**Pvr (PVR cell adhesion molecule) in Rattus norvegicus [Q5U334]**

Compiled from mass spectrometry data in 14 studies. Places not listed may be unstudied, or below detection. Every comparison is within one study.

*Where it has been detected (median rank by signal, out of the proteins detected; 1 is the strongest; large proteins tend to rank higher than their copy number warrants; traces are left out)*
  cardiomyocytes — rank 1600 of 4700 (2 studies, 650 to 2500)
  bone marrow mesenchymal stromal cells — rank 2100 of 7300 (1 study)
  cultured neuronal cells — rank 2000 of 6300 (1 study)
  PC12 cells — rank 2100 of 3600 (1 study)
  atrial cardiomyocytes — rank 2400 of 4400 (1 study)
  Sertoli cells — rank 2400 of 4400 (1 study)
  R28 cells — rank 2400 of 4200 (1 study)
  NR8383 cells — rank 3400 of 6000 (1 study)
  heart — rank 4100 of 6700 (1 study)
  primitive heart tube — rank 4400 of 7100 (1 study)

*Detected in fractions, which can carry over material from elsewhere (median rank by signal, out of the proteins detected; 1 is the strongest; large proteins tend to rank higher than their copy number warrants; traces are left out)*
  L6 myoblasts, membranes — rank 900 of 6200 (1 study)

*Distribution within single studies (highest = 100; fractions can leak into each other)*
  angiotumoroids 100, microvascular fragment spheroids 63, tumor cell spheroids 14

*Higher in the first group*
  angiotumoroid (tumor cells plus microvascular fragments) vs tumor cell spheroid, in angiotumoroids of primary rat breast tumor cells co-cultured with adipose-derived microvascular fragments in low-attachment culture vs spheroids of primary rat breast tumor cells grown in low-attachment culture: 6× (n=4)
  angiotumoroid (tumor cells plus microvascular fragments) vs microvascular fragment spheroid, in angiotumoroids of primary rat breast tumor cells co-cultured with adipose-derived microvascular fragments in low-attachment culture vs spheroids of rat adipose-derived microvascular fragments grown in low-attachment culture: 1.6× (n=4)
  NHE6 knockout vs wild type, in hippocampus of 8.5-month-old male rats: 1.5× (n=7)
  1 day of differentiation vs undifferentiated myoblasts, in membrane-enriched fraction of rat L6 myoblast cell line differentiated into myotubes: 1.3× (n=3)